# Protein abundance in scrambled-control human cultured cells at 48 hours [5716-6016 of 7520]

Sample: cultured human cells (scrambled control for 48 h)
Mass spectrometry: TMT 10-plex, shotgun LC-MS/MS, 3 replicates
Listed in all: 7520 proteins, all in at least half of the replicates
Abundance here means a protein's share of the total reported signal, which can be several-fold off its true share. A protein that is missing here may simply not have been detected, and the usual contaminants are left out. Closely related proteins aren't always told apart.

CHCHD2	3 ppm
MARCHF5	3 ppm
MTHFSD	3 ppm
HEATR6	3 ppm
PPP1R3D	3 ppm
RDH13	3 ppm
PLEKHO2	3 ppm
CLN6	3 ppm
CCNY	3 ppm
CHST3	3 ppm
KDM1B	3 ppm
SH3D19	3 ppm
CCPG1	2.9 ppm
FAM169A	2.9 ppm
MTRES1	2.9 ppm
VMA12	2.9 ppm
PLA2G4A	2.9 ppm
MLYCD	2.9 ppm
ASAP2	2.9 ppm
CFAP58	2.9 ppm
TMEM97	2.9 ppm
C3orf38	2.9 ppm
CIAO3	2.9 ppm
AGAP1	2.9 ppm
MRS2	2.9 ppm
DHRS13	2.9 ppm
GAS2L1	2.9 ppm
ANKMY2	2.9 ppm
GTPBP3	2.9 ppm
ZNF608	2.9 ppm
LENG8	2.9 ppm
DERL2	2.9 ppm
FBN1	2.9 ppm
DNASE2	2.9 ppm
PTPN9	2.9 ppm
ASCC2	2.9 ppm
KLC3	2.9 ppm
IRF9	2.9 ppm
MED18	2.9 ppm
HERC1	2.9 ppm
LIN37	2.9 ppm
NDUFB11	2.9 ppm
PKMYT1	2.8 ppm
DCAF5	2.8 ppm
RPAP2	2.8 ppm
RAD54L2	2.8 ppm
DDX59	2.8 ppm
SLC39A1	2.8 ppm
SNRNP27	2.8 ppm
LONP2	2.8 ppm
RAB3IP	2.8 ppm
TTC39C	2.8 ppm
FBXL12	2.8 ppm
REPIN1	2.8 ppm
PXK	2.8 ppm
EFCAB14	2.8 ppm
ATPAF1	2.8 ppm
NUS1	2.8 ppm
RPE	2.8 ppm
ERI1	2.8 ppm
TBC1D22B	2.8 ppm
MSRB2	2.8 ppm
FHIP1B	2.8 ppm
UNC13B	2.8 ppm
NKAPD1	2.8 ppm
EHHADH	2.8 ppm
SLC27A1	2.8 ppm
LRRC42	2.8 ppm
UCK1	2.8 ppm
DPH2	2.8 ppm
SLC26A6	2.8 ppm
HDAC6	2.7 ppm
TCIRG1	2.7 ppm
EPHX4	2.7 ppm
NME6	2.7 ppm
ATP6V1G2	2.7 ppm
INTS10	2.7 ppm
RUNX2	2.7 ppm
TRUB2	2.7 ppm
AFTPH	2.7 ppm
CLK4	2.7 ppm
RIT1	2.7 ppm
LXN	2.7 ppm
AGPAT4	2.7 ppm
CDCA8	2.7 ppm
EP300	2.7 ppm
MIDEAS	2.7 ppm
ARFGEF3	2.7 ppm
STEEP1	2.7 ppm
SHROOM1	2.7 ppm
TGFBRAP1	2.7 ppm
OSBPL2	2.7 ppm
MOSPD2	2.7 ppm
UBL4A	2.7 ppm
RUSF1	2.7 ppm
UNC119B	2.7 ppm
TSC22D4	2.7 ppm
NPAT	2.7 ppm
DOP1B	2.7 ppm
SPATA2	2.7 ppm
IFT81	2.7 ppm
PAM	2.7 ppm
VPS41	2.7 ppm
TUFT1	2.6 ppm
CCNT1	2.6 ppm
TAB2	2.6 ppm
ACSS1	2.6 ppm
C2orf69	2.6 ppm
SIRT7	2.6 ppm
PSMG3	2.6 ppm
IP6K1	2.6 ppm
USP6NL	2.6 ppm
ERCC5	2.6 ppm
ECSIT	2.6 ppm
MSANTD2	2.6 ppm
FZD2	2.6 ppm
CCNA2	2.6 ppm
ACVR1B	2.6 ppm
LRRC14	2.6 ppm
PCDHB2	2.6 ppm
FAM241B	2.6 ppm
HACD2	2.6 ppm
SRR	2.6 ppm
DOK1	2.6 ppm
ACP2	2.6 ppm
MCOLN1	2.6 ppm
PARL	2.6 ppm
SETMAR	2.6 ppm
FBXO38	2.6 ppm
INTS2	2.6 ppm
YBEY	2.6 ppm
HAUS8	2.6 ppm
RCN3	2.6 ppm
SHROOM3	2.6 ppm
OTUD3	2.6 ppm
SENP1	2.6 ppm
AAMDC	2.6 ppm
L1RE1	2.6 ppm
F8A1	2.6 ppm
GAA	2.6 ppm
RGP1	2.6 ppm
COL4A1	2.5 ppm
PARP8	2.5 ppm
NDE1	2.5 ppm
ZC3H6	2.5 ppm
FOXRED2	2.5 ppm
PRPF18	2.5 ppm
NOS1AP	2.5 ppm
USP33	2.5 ppm
FOXO3	2.5 ppm
FOXO1	2.5 ppm
PDCD2	2.5 ppm
SASS6	2.5 ppm
INTS8	2.5 ppm
TBC1D9	2.5 ppm
GALNT6	2.5 ppm
RBM45	2.5 ppm
RAD51	2.5 ppm
RELB	2.5 ppm
OAS3	2.5 ppm
MINPP1	2.5 ppm
ATF2	2.5 ppm
PDE2A	2.5 ppm
MT-ND4	2.5 ppm
RHBDD2	2.5 ppm
GPSM1	2.5 ppm
TASOR2	2.5 ppm
CLIP4	2.5 ppm
GINS4	2.5 ppm
ZNF654	2.5 ppm
TNFSF9	2.5 ppm
CTNNAL1	2.5 ppm
PUS1	2.5 ppm
ALKBH7	2.5 ppm
ADAMTS15	2.4 ppm
PRDM2	2.4 ppm
ADPGK	2.4 ppm
INPP5K	2.4 ppm
CD302	2.4 ppm
FBXL6	2.4 ppm
PTPN13	2.4 ppm
SKIC2	2.4 ppm
HIVEP2	2.4 ppm
ZNF644	2.4 ppm
LPIN3	2.4 ppm
CDC7	2.4 ppm
MCM10	2.4 ppm
POC1A	2.4 ppm
UTP11	2.4 ppm
EVPL	2.4 ppm
RMND1	2.4 ppm
ABHD6	2.4 ppm
ANKRD46	2.4 ppm
NSMCE1	2.4 ppm
CXADR	2.4 ppm
WDFY2	2.4 ppm
PDXP	2.4 ppm
PPP1R16A	2.4 ppm
SCD5	2.4 ppm
TMCO3	2.4 ppm
LIN54	2.4 ppm
STRIP2	2.4 ppm
MNT	2.4 ppm
RXYLT1	2.4 ppm
SLC9A7	2.4 ppm
PPIL2	2.4 ppm
JOSD1	2.4 ppm
ZC3H8	2.4 ppm
ACVR2A	2.4 ppm
PACS2	2.4 ppm
TSR3	2.4 ppm
ING3	2.4 ppm
ANO8	2.4 ppm
ETV1	2.4 ppm
SLC16A1	2.4 ppm
DNAJC30	2.4 ppm
WDR41	2.4 ppm
THNSL1	2.4 ppm
FIG4	2.4 ppm
NBEAL1	2.4 ppm
TTPAL	2.4 ppm
ATP8B1	2.4 ppm
NSUN5P2	2.4 ppm
FAM89A	2.3 ppm
HAUS3	2.3 ppm
SSU72	2.3 ppm
ERC2	2.3 ppm
GPRASP2	2.3 ppm
KDM4B	2.3 ppm
MST1R	2.3 ppm
ZBTB7B	2.3 ppm
SPAST	2.3 ppm
AVL9	2.3 ppm
ANKRD39	2.3 ppm
CWF19L2	2.3 ppm
SLC43A3	2.3 ppm
WDR19	2.3 ppm
SAPCD2	2.3 ppm
CYHR1	2.3 ppm
RGS19	2.3 ppm
FOXRED1	2.3 ppm
LRIF1	2.3 ppm
RAB3IL1	2.3 ppm
CARD6	2.3 ppm
CBX2	2.3 ppm
L3MBTL2	2.3 ppm
CENPS	2.3 ppm
CBX4	2.3 ppm
SIGMAR1	2.3 ppm
OAS2	2.3 ppm
SPRED1	2.3 ppm
BTBD1	2.3 ppm
FAM118B	2.3 ppm
DHX32	2.3 ppm
USP25	2.3 ppm
ARL2BP	2.3 ppm
HSD17B7	2.3 ppm
SAP30	2.3 ppm
GPC1	2.3 ppm
CEP192	2.3 ppm
ARMC10	2.3 ppm
SNAPC1	2.3 ppm
TRMT10A	2.3 ppm
ATXN7L3B	2.3 ppm
NSMAF	2.3 ppm
ZKSCAN1	2.3 ppm
DYM	2.3 ppm
SUV39H2	2.3 ppm
ABCA1	2.3 ppm
GLB1	2.2 ppm
CEP78	2.2 ppm
KBTBD4	2.2 ppm
SDF2L1	2.2 ppm
ZBTB7A	2.2 ppm
MARCHF3	2.2 ppm
C3	2.2 ppm
SLC4A11	2.2 ppm
ZNF800	2.2 ppm
PATZ1	2.2 ppm
UBAC2	2.2 ppm
VPS72	2.2 ppm
SCAPER	2.2 ppm
SUCO	2.2 ppm
COA5	2.2 ppm
ITFG1	2.2 ppm
TRPT1	2.2 ppm
SELENOS	2.2 ppm
EVI2B	2.2 ppm
COL7A1	2.2 ppm
TMEM41A	2.2 ppm
FABP5P3	2.2 ppm
TNFRSF1A	2.2 ppm
ABL1	2.2 ppm
SIRT6	2.2 ppm
LRRC41	2.2 ppm
ATRIP	2.2 ppm
NECTIN3	2.2 ppm
PGPEP1	2.2 ppm
CCND3	2.2 ppm
DHX35	2.2 ppm
PEAR1	2.2 ppm